**Cyb561a3 Lysosomal membrane ascorbate-dependent ferrireductase CYB561A3 in Mus musculus [Q6P1H1]**

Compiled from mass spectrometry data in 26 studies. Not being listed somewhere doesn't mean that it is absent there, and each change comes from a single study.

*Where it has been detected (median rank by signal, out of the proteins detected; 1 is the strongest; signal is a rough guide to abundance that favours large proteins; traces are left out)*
* liver-recruited macrophages; rank 160 of 4600 (1 study)
* bone marrow inflammatory monocytes; rank 2200 of 6700 (1 study)
* alveolar macrophages; rank 1800 of 4000 (1 study)
* hematopoietic progenitor cells; rank 2700 of 6600 (1 study)
* marginal zone B cells; rank 2500 of 4900 (1 study)
* splenic marginal zone B cells; rank 2500 of 4900 (1 study)
* spleen B cells; rank 3000 of 5900 (2 studies, 2700 to 3200)
* peritoneal macrophages; rank 3200 of 6800 (1 study)
* lung; rank 3900 of 8800 (4 studies, 3200 to 4400)
* microglia; rank 4000 of 8300 (2 studies, 2200 to 5700)
* spleen; rank 4400 of 8400 (2 studies, 3000 to 5900)
* CD8+ T cells; rank 4300 of 7700 (1 study)
* cultured microglia; rank 4300 of 7000 (1 study)
* blood myeloid cells; rank 4200 of 6000 (1 study)
* spinal cord macrophages; rank 5200 of 8400 (1 study)
* Th2 cells; rank 4800 of 7100 (1 study)
* pancreatic cancer cells; rank 4900 of 7100 (1 study)

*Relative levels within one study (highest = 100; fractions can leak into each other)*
* microglia 100, cultured microglia 25

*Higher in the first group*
* Myc knockout vs control [splenic follicular B cells from mice, sorted and activated in culture with anti-IgM and IL-4 for 24 h]: 2.2× (n=3)
* LPS + IL-4 stimulation vs naive [primary B cells from mouse lymph nodes, activated in culture]: 5.2× (n=3)
* anti-CD40 (40 h) vs naive [B cells purified from lymph nodes of adult C57BL/6 mice]: 1.6× (n=3)
* anti-IgM (40 h) vs naive [B cells purified from lymph nodes of adult C57BL/6 mice]: 2× (n=3)
* 450 mOsm/l medium vs 350 mOsm/l control, both at 37 °C [quiescent primary lung fibroblasts from mice, grown to confluence in culture]: 1.4× (n=2)
* IgE and IL-4 vs untreated [cultured primary mouse mast cells]: 1.8× (n=4)
* 4 weeks vs 1 week of age [spleen of C57BL/6J mice]: 1.6× (n=10)

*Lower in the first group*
* TLR9 ligand added vs none, in wild-type B cells stimulated with anti-IgM and anti-CD40 [splenic CD23+ B cells from mice, purified and stimulated in vitro]: 1.9× (n=4)
* TLR9 ligand added vs none, in Rock1 knockout B cells stimulated with anti-IgM and anti-CD40 [splenic CD23+ B cells from mice, purified and stimulated in vitro]: 2.3× (n=4)
* methyl beta-cyclodextrin (24 h) vs vehicle [membrane fraction of bone marrow cells from INR leukemic mice cultured ex vivo]: 1.7× (n=3)

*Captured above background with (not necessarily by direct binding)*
* LysoTag lysosome IP vs mock IP, wild-type VPS35 [anti-HA pull-downs from immortalized mouse embryonic fibroblasts]: 10× (n=6)
* LysoTag lysosome IP vs mock IP, VPS35 D620N [anti-HA pull-downs from immortalized mouse embryonic fibroblasts]: quantified only in D620N lysosome IP (n=6)

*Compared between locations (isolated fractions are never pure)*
* pDC vs cDC1 [Mus musculus]: 9.3× higher (n=4)
* pDC vs cDC2 [Mus musculus]: 7.5× higher (n=4)